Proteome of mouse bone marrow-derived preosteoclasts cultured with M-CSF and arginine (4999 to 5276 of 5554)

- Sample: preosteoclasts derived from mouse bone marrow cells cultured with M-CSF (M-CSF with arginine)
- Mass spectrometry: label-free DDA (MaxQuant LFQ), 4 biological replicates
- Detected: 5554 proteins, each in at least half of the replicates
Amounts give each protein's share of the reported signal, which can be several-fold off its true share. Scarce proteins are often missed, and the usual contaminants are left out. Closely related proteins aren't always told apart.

rank,gene,protein,abundance (ppm),seen_in
4999,Galnt10,Polypeptide N-acetylgalactosaminyltransferase 10,4.7,4/4
5000,Kctd21,BTB/POZ domain-containing protein KCTD21,4.6,3/4
5001,Panx1,Pannexin-1,4.6,3/4
5002,Tmem70,"Transmembrane protein 70, mitochondrial",4.6,2/4
5003,Prkca,Protein kinase C,4.6,4/4
5004,Qrich1,Transcriptional regulator QRICH1,4.6,3/4
5005,Rabl3,Rab-like protein 3,4.6,3/4
5006,Fmc1,Protein FMC1 homolog,4.6,4/4
5007,Rmnd1,Required for meiotic nuclear division protein 1 homolog,4.6,3/4
5008,Mmgt1,ER membrane protein complex subunit 5,4.6,2/4
5009,Zwilch,Protein zwilch homolog,4.6,4/4
5010,Dhps,Deoxyhypusine synthase,4.6,3/4
5011,Hcfc2,Host cell factor 2,4.6,3/4
5012,Fam76b,Protein FAM76B,4.6,3/4
5013,Smad5,Mothers against decapentaplegic homolog 5,4.6,3/4
5014,Borcs5,BLOC-1-related complex subunit 5,4.6,3/4
5015,Lsg1,Large subunit GTPase 1 homolog,4.6,3/4
5016,Sirt1,NAD-dependent protein deacetylase sirtuin-1,4.5,3/4
5017,Fam20b,Glycosaminoglycan xylosylkinase,4.5,3/4
5018,Usp3,Ubiquitin carboxyl-terminal hydrolase 3,4.5,2/4
5019,Cd2bp2,CD2 antigen cytoplasmic tail-binding protein 2,4.5,3/4
5020,Crispld2,Cysteine-rich secretory protein LCCL domain-containing 2,4.5,4/4
5021,Tent2,Poly(A) RNA polymerase GLD2,4.5,3/4
5022,Hdhd3,Haloacid dehalogenase-like hydrolase domain-containing protein 3,4.5,4/4
5023,Rbm33,RNA-binding protein 33,4.5,3/4
5024,Ubap1,Ubiquitin-associated protein 1,4.5,4/4
5025,Orc3,Origin recognition complex subunit 3,4.5,4/4
5026,Pak4,Serine/threonine-protein kinase PAK 4,4.5,4/4
5027,Tsc1,Hamartin,4.5,4/4
5028,Tprkb,EKC/KEOPS complex subunit Tprkb,4.5,3/4
5029,Mtmr2,"Phosphatidylinositol-3,5-bisphosphate 3-phosphatase MTMR2",4.4,4/4
5030,Slc35b1,Solute carrier family 35 member B1,4.4,2/4
5031,Irf2bp1,Interferon regulatory factor 2-binding protein 1,4.4,4/4
5032,Tti1,TELO2-interacting protein 1 homolog,4.4,2/4
5033,Hras,GTPase HRas,4.4,3/4
5034,Polr3f,DNA-directed RNA polymerase III subunit RPC6,4.4,3/4
5035,Ddx49,Probable ATP-dependent RNA helicase DDX49,4.4,4/4
5036,Vti1a,Vesicle transport through interaction with t-SNAREs homolog 1A,4.4,4/4
5037,Afdn,Afadin,4.4,3/4
5038,Slc11a2,Natural resistance-associated macrophage protein 2,4.4,3/4
5039,Sra1,Steroid receptor RNA activator 1,4.4,4/4
5040,Mtco1,Cytochrome c oxidase subunit 1,4.4,2/4
5041,Hspa12a,Heat shock 70 kDa protein 12A,4.4,3/4
5042,Tmem135,Transmembrane protein 135,4.4,3/4
5043,Pgam2,Phosphoglycerate mutase 2,4.4,3/4
5044,Zmynd11,Zinc finger MYND domain-containing protein 11,4.4,3/4
5045,Ifi44,Interferon-induced protein 44,4.4,4/4
5046,Ighd,Ig delta chain C region secreted form,4.4,4/4
5047,Nmnat1,Nicotinamide/nicotinic acid mononucleotide adenylyltransferase 1,4.4,3/4
5048,Sec22a,Vesicle-trafficking protein SEC22a,4.4,3/4
5049,Itga2,Integrin alpha-2,4.3,3/4
5050,Cemip2,Cell surface hyaluronidase,4.3,4/4
5051,Myo10,Unconventional myosin-X,4.3,3/4
5052,Med22,Mediator of RNA polymerase II transcription subunit 22,4.3,3/4
5053,Samsn1,SAM domain-containing protein SAMSN-1,4.3,3/4
5054,Cars2,"Probable cysteine--tRNA ligase, mitochondrial",4.3,3/4
5055,Arhgap5,Rho GTPase-activating protein 5,4.3,4/4
5056,Sh3bp2,SH3 domain-binding protein 2,4.3,4/4
5057,Hnrnph3,Heterogeneous nuclear ribonucleoprotein H3,4.3,2/4
5058,Ripor1,Rho family-interacting cell polarization regulator 1,4.3,4/4
5059,Reep3,Receptor expression-enhancing protein 3,4.3,2/4
5060,Tmed1,Transmembrane emp24 domain-containing protein 1,4.3,4/4
5061,Mphosph10,U3 small nucleolar ribonucleoprotein protein MPP10,4.3,3/4
5062,Mad2l1bp,MAD2L1-binding protein,4.3,3/4
5063,Pip5k1a,Phosphatidylinositol 4-phosphate 5-kinase type-1 alpha,4.3,3/4
5064,Erg28,Ergosterol biosynthetic protein 28 homolog,4.3,3/4
5065,Tspan31,Tetraspanin-31,4.2,4/4
5066,Gpalpp1,GPALPP motifs-containing protein 1,4.2,4/4
5067,Telo2,Telomere length regulation protein TEL2 homolog,4.2,4/4
5068,Trappc6a,Trafficking protein particle complex subunit 6A,4.2,4/4
5069,Usf1,Upstream stimulatory factor 1,4.2,3/4
5070,Smyd3,Histone-lysine N-methyltransferase SMYD3,4.2,3/4
5071,Ttc7b,Tetratricopeptide repeat protein 7B,4.2,4/4
5072,Utp23,rRNA-processing protein UTP23 homolog,4.2,3/4
5073,Pcmtd1,Protein-L-isoaspartate O-methyltransferase domain-containing protein 1,4.2,4/4
5074,Slc25a17,Peroxisomal membrane protein PMP34,4.2,2/4
5075,Tnrc18,Trinucleotide repeat-containing gene 18 protein,4.2,2/4
5076,Pde5a,"cGMP-specific 3',5'-cyclic phosphodiesterase",4.2,2/4
5077,Phactr4,Phosphatase and actin regulator 4,4.2,3/4
5078,Gpld1,Phosphatidylinositol-glycan-specific phospholipase D,4.2,3/4
5079,Mbtd1,MBT domain-containing protein 1,4.2,2/4
5080,Zfand2b,AN1-type zinc finger protein 2B,4.1,4/4
5081,Slamf7,SLAM family member 7,4.1,3/4
5082,Vars2,"Valine--tRNA ligase, mitochondrial",4.1,3/4
5083,5730455P16Rik,Protein Njmu-R1,4.1,3/4
5084,Usp38,Ubiquitin carboxyl-terminal hydrolase 38,4.1,3/4
5085,Nup35,Nucleoporin NUP35,4.1,4/4
5086,Nat9,Alpha/beta-tubulin-N-acetyltransferase 9,4.1,4/4
5087,Elovl5,Very long chain fatty acid elongase 5,4.1,4/4
5088,Ppcdc,Phosphopantothenoylcysteine decarboxylase,4.1,3/4
5089,Urb2,URB2 ribosome biogenesis 2 homolog (S. cerevisiae),4.1,4/4
5090,Pex7,Peroxisomal targeting signal 2 receptor,4.1,3/4
5091,Ddx3y,ATP-dependent RNA helicase DDX3Y,4.1,2/4
5092,Polr3d,DNA-directed RNA polymerase III subunit RPC4,4.1,4/4
5093,Tk2,"Thymidine kinase 2, mitochondrial",4.1,3/4
5094,Slc9a1,Sodium/hydrogen exchanger 1,4.1,3/4
5095,Rnf2,E3 ubiquitin-protein ligase RING2,4.1,4/4
5096,Als2,Alsin,4,4/4
5097,Ccdc86,Coiled-coil domain-containing protein 86,4,4/4
5098,Stk11,Serine/threonine-protein kinase STK11,4,4/4
5099,Scamp4,Secretory carrier-associated membrane protein 4,4,3/4
5100,Nr2c2ap,Nuclear receptor 2C2-associated protein,4,3/4
5101,Maged2,Melanoma-associated antigen D1,4,3/4
5102,Rpp25l,Ribonuclease P protein subunit p25-like protein,4,4/4
5103,Csta2,2010005H15Rik protein,4,3/4
5104,Dapk3,Death-associated protein kinase 3,4,3/4
5105,Tbc1d20,TBC1 domain family member 20,4,3/4
5106,Znf710,Zinc finger protein 710,4,3/4
5107,Slc25a46,Mitochondrial outer membrane protein SLC25A46,4,4/4
5108,Man1a2,"Mannosyl-oligosaccharide 1,2-alpha-mannosidase IB",4,3/4
5109,Ints15,Integrator complex subunit 15,4,4/4
5110,Cd40,Tumor necrosis factor receptor superfamily member 5,3.9,4/4
5111,Etnk1,Ethanolamine kinase 1,3.9,4/4
5112,Slc38a9,Neutral amino acid transporter 9,3.9,3/4
5113,Il3ra,Interleukin-3 receptor subunit alpha,3.9,3/4
5114,Lsm1,U6 snRNA-associated Sm-like protein LSm1,3.9,3/4
5115,Dstyk,Dual serine/threonine and tyrosine protein kinase,3.9,4/4
5116,Dxo,Decapping and exoribonuclease protein,3.9,4/4
5117,Mettl9,Protein-L-histidine N-pros-methyltransferase,3.9,4/4
5118,Rogdi,Protein rogdi homolog,3.9,3/4
5119,Cep55,Centrosomal protein of 55 kDa,3.8,2/4
5120,Nlrp1a,"NACHT, LRR and PYD domains-containing protein 1a",3.8,3/4
5121,Lgalsl,Galectin-related protein,3.8,4/4
5122,Tgs1,Trimethylguanosine synthase,3.8,4/4
5123,Nucks1,Nuclear ubiquitous casein and cyclin-dependent kinase substrate 1,3.8,3/4
5124,Acp3,Prostatic acid phosphatase,3.8,3/4
5125,Plekhg3,Pleckstrin homology domain-containing family G member 3,3.8,3/4
5126,Stk25,Serine/threonine-protein kinase 25,3.8,4/4
5127,Slc39a6,Zinc transporter ZIP6,3.8,4/4
5128,Uxs1,UDP-glucuronic acid decarboxylase 1,3.8,3/4
5129,Tubb5,Tubulin beta-5 chain,3.8,2/4
5130,Kiaa0319l,Dyslexia-associated protein KIAA0319-like protein,3.8,3/4
5131,B3gat3,Galactosylgalactosylxylosylprotein 3-beta-glucuronosyltransferase 3,3.8,2/4
5132,Sqle,Squalene monooxygenase,3.8,4/4
5133,Tut4,Terminal uridylyltransferase 4,3.8,3/4
5134,Fer,Tyrosine-protein kinase Fer,3.8,2/4
5135,Sfr1,Swi5-dependent recombination DNA repair protein 1 homolog,3.8,2/4
5136,Dmtn,Dematin,3.7,2/4
5137,Limd1,LIM domain-containing protein 1,3.7,4/4
5138,Ensa,Alpha-endosulfine,3.7,3/4
5139,Borcs8,BLOC-1-related complex subunit 8,3.7,3/4
5140,Ak1,Adenylate kinase isoenzyme 1,3.7,2/4
5141,Nudcd3,NudC domain-containing protein 3,3.7,2/4
5142,Ppp2r2d,Serine/threonine-protein phosphatase 2A 55 kDa regulatory subunit B delta isoform,3.7,3/4
5143,Orc4,Origin recognition complex subunit 4,3.7,3/4
5144,Mmrn1,Multimerin-1,3.7,4/4
5145,Pus7l,Pseudouridylate synthase PUS7L,3.7,4/4
5146,Aars2,"Alanine--tRNA ligase, mitochondrial",3.7,3/4
5147,Nfrkb,Nuclear factor related to kappa-B-binding protein,3.7,3/4
5148,Usp18,Ubl carboxyl-terminal hydrolase 18,3.7,3/4
5149,Tbc1d2,TBC1 domain family member 2A,3.7,3/4
5150,Gpam,"Glycerol-3-phosphate acyltransferase 1, mitochondrial",3.6,4/4
5151,Shcbp1,SHC SH2 domain-binding protein 1,3.6,4/4
5152,Cadm1,Cell adhesion molecule 1,3.6,2/4
5153,Znf277,Zinc finger protein 277,3.6,2/4
5154,Aatf,Protein AATF,3.6,4/4
5155,Il1rap,Interleukin-1 receptor accessory protein,3.6,3/4
5156,Fbxo42,F-box only protein 42,3.6,3/4
5157,Cpm,Carboxypeptidase M,3.6,3/4
5158,Adam8,Disintegrin and metalloproteinase domain-containing protein 8,3.6,3/4
5159,Fiz1,Flt3-interacting zinc finger protein 1,3.5,4/4
5160,Sigmar1,Sigma non-opioid intracellular receptor 1,3.5,2/4
5161,Ubr3,E3 ubiquitin-protein ligase UBR3,3.5,3/4
5162,Rps6ka2,Ribosomal protein S6 kinase alpha-2,3.5,4/4
5163,Zng1,Zinc-regulated GTPase metalloprotein activator 1,3.5,3/4
5164,Gatb,"Glutamyl-tRNA(Gln) amidotransferase subunit B, mitochondrial",3.5,2/4
5165,Nmnat3,Nicotinamide/nicotinic acid mononucleotide adenylyltransferase 3,3.5,3/4
5166,Tada1,Transcriptional adapter 1,3.5,4/4
5167,Tgfbr1,TGF-beta receptor type-1,3.5,2/4
5168,Kmt2d,Histone-lysine N-methyltransferase 2D,3.5,3/4
5169,Tmem131,Transmembrane protein 131,3.5,3/4
5170,Rft1,Man(5)GlcNAc(2)-PP-dolichol translocation protein RFT1,3.5,2/4
5171,Tma16,Translation machinery-associated protein 16,3.5,2/4
5172,Edem2,ER degradation-enhancing alpha-mannosidase-like protein 2,3.5,4/4
5173,Mrpl27,Large ribosomal subunit protein bL27m,3.5,2/4
5174,Kif21b,Kinesin-like protein KIF21B,3.5,3/4
5175,Pank2,"Pantothenate kinase 2, mitochondrial",3.5,3/4
5176,Meak7,MTOR-associated protein MEAK7,3.5,3/4
5177,Rchy1,RING finger and CHY zinc finger domain-containing protein 1,3.4,2/4
5178,Ip6k1,Inositol hexakisphosphate kinase 1,3.4,3/4
5179,Cavin2,Caveolae-associated protein 2,3.4,2/4
5180,Sp3,Transcription factor Sp3,3.4,4/4
5181,Abcc5,ATP-binding cassette sub-family C member 5,3.4,4/4
5182,Serf2,Small EDRK-rich factor 2,3.4,2/4
5183,Pdcd2,Programmed cell death protein 2,3.4,2/4
5184,Nsmce1,Non-structural maintenance of chromosomes element 1 homolog,3.4,4/4
5185,Bdh1,"D-beta-hydroxybutyrate dehydrogenase, mitochondrial",3.4,3/4
5186,Cd300lb,CMRF35-like molecule 7,3.4,2/4
5187,Mfsd5,Molybdate-anion transporter,3.4,4/4
5188,Ddx28,Probable ATP-dependent RNA helicase DDX28,3.4,4/4
5189,Epb41l3,Band 4.1-like protein 3,3.3,2/4
5190,Arhgef37,Rho guanine nucleotide exchange factor 37,3.3,2/4
5191,Spi1,Transcription factor PU.1,3.3,2/4
5192,Cmc1,COX assembly mitochondrial protein homolog,3.3,2/4
5193,Yipf4,Protein YIPF4,3.3,2/4
5194,Zc3h7a,Zinc finger CCCH type containing 7 A,3.3,3/4
5195,Jak2,Tyrosine-protein kinase JAK2,3.3,3/4
5196,Gnptg,N-acetylglucosamine-1-phosphotransferase subunit gamma,3.3,4/4
5197,Col6a1,Collagen alpha-1(VI) chain,3.3,4/4
5198,Sfswap,"Splicing factor, suppressor of white-apricot homolog",3.3,2/4
5199,Selenos,Selenoprotein S,3.3,4/4
5200,Q8K039,Uncharacterized protein KIAA1143 homolog,3.3,3/4
5201,Irf4,Interferon regulatory factor 4,3.3,4/4
5202,Ube2a,Ubiquitin-conjugating enzyme E2 A,3.3,2/4
5203,Cd1d1/Cd1d2,Antigen-presenting glycoprotein CD1d1,3.3,2/4
5204,Man2a2,Alpha-mannosidase 2x,3.3,3/4
5205,Frmd4a,FERM domain-containing protein 4A,3.3,4/4
5206,Ankib1,Ankyrin repeat and IBR domain-containing protein 1,3.2,3/4
5207,Ccl6,C-C motif chemokine 6,3.2,2/4
5208,Mmp12,Macrophage metalloelastase,3.2,2/4
5209,Polr2i,DNA-directed RNA polymerase II subunit RPB9,3.2,2/4
5210,Irf7,Interferon regulatory factor 7,3.2,2/4
5211,Smg6,Telomerase-binding protein EST1A,3.2,3/4
5212,Ppan,Suppressor of SWI4 1 homolog,3.2,2/4
5213,Rreb1,Ras-responsive element-binding protein 1,3.2,3/4
5214,Trappc2,Trafficking protein particle complex subunit 2,3.2,2/4
5215,Mgat5,"Alpha-1,6-mannosylglycoprotein 6-beta-N-acetylglucosaminyltransferase A",3.2,3/4
5216,Wdhd1,WD repeat and HMG-box DNA-binding protein 1,3.2,2/4
5217,Nol10,Nucleolar protein 10,3.2,2/4
5218,Dhx37,DEAH (Asp-Glu-Ala-His) box polypeptide 37,3.2,2/4
5219,Xpc,DNA repair protein complementing XP-C cells homolog,3.2,2/4
5220,Adat3,Probable inactive tRNA-specific adenosine deaminase-like protein 3,3.2,4/4
5221,Adcy9,Adenylate cyclase type 9,3.2,3/4
5222,Utp14a,U3 small nucleolar RNA-associated protein 14 homolog A,3.2,2/4
5223,Pex16,Peroxisomal membrane protein PEX16,3.2,2/4
5224,Slc26a2,Sulfate transporter,3.2,3/4
5225,Atxn2,Ataxin-2,3.2,4/4
5226,Smg5,Nonsense-mediated mRNA decay factor SMG5,3.2,4/4
5227,Gle1,mRNA export factor GLE1,3.2,4/4
5228,Cmss1,Protein CMSS1,3.2,2/4
5229,Ubash3a,Ubiquitin-associated and SH3 domain-containing protein A,3.1,3/4
5230,Ddx51,ATP-dependent RNA helicase DDX51,3.1,4/4
5231,Mmp25,Matrix metalloproteinase-25,3.1,2/4
5232,Dis3l,DIS3-like exonuclease 1,3.1,2/4
5233,Rbm19,Probable RNA-binding protein 19,3.1,2/4
5234,Setd7,Histone-lysine N-methyltransferase SETD7,3.1,4/4
5235,Chaf1b,Chromatin assembly factor 1 subunit B,3.1,4/4
5236,Vhl,von Hippel-Lindau disease tumor suppressor,3.1,3/4
5237,Lrp6,Low-density lipoprotein receptor-related protein 6,3.1,3/4
5238,Sergef,Secretion-regulating guanine nucleotide exchange factor,3.1,3/4
5239,Taf4,TATA-box binding protein associated factor 4,3,3/4
5240,Usp16,Ubiquitin carboxyl-terminal hydrolase 16,3,3/4
5241,Gmeb2,Glucocorticoid modulatory element-binding protein 2,3,2/4
5242,Nbn,Nibrin,3,2/4
5243,Znf592,Zinc finger protein 592,3,4/4
5244,Snap47,Synaptosomal-associated protein 47,3,3/4
5245,Tdg,G/T mismatch-specific thymine DNA glycosylase,3,4/4
5246,Bola3,BolA-like protein 3,3,2/4
5247,St7,Suppressor of tumorigenicity 7 protein,3,3/4
5248,Sesn1,Sestrin-1,3,2/4
5249,Atf7,Cyclic AMP-dependent transcription factor ATF-7,3,4/4
5250,Epc1,Enhancer of polycomb homolog 1,3,4/4
5251,Kdm5c/Kdm5d,Lysine-specific demethylase 5C,3,4/4
5252,Stard4,StAR-related lipid transfer protein 4,2.9,3/4
5253,Aasdhppt,L-aminoadipate-semialdehyde dehydrogenase-phosphopantetheinyl transferase,2.9,3/4
5254,Fam32a,Protein FAM32A,2.9,3/4
5255,Treml1,Trem-like transcript 1 protein,2.9,2/4
5256,Slc7a7,Y+L amino acid transporter 1,2.9,2/4
5257,Ptdss1,Phosphatidylserine synthase 1,2.9,4/4
5258,Atg9a,Autophagy-related protein 9A,2.9,4/4
5259,Casc3,Protein CASC3,2.9,3/4
5260,Elp6,Elongator complex protein 6,2.9,3/4
5261,Sh2d3c,SH2 domain-containing protein 3C,2.9,3/4
5262,Dcaf5,DDB1- and CUL4-associated factor 5,2.9,2/4
5263,Kmo,Kynurenine 3-monooxygenase,2.9,4/4
5264,Il1rn,Interleukin-1 receptor antagonist protein,2.9,4/4
5265,Hps4,BLOC-3 complex member HPS4,2.9,3/4
5266,Slc30a9,"Proton-coupled zinc antiporter SLC30A9, mitochondrial",2.9,3/4
5267,Mt1,Metallothionein-1,2.9,3/4
5268,Traf3ip3,TRAF3-interacting JNK-activating modulator,2.9,2/4
5269,Gtf2a1,Transcription initiation factor IIA subunit 1,2.8,2/4
5270,Ptpn22,Tyrosine-protein phosphatase non-receptor type 22,2.8,3/4
5271,Smpd1,Sphingomyelin phosphodiesterase,2.8,3/4
5272,Ric1,Guanine nucleotide exchange factor subunit RIC1,2.8,3/4
5273,Kdm5a,Lysine-specific demethylase 5A,2.8,3/4
5274,Nufip2,FMR1-interacting protein NUFIP2,2.8,4/4
5275,Mettl3,N(6)-adenosine-methyltransferase catalytic subunit METTL3,2.8,3/4
5276,Nsa2,Ribosome biogenesis protein NSA2 homolog,2.8,2/4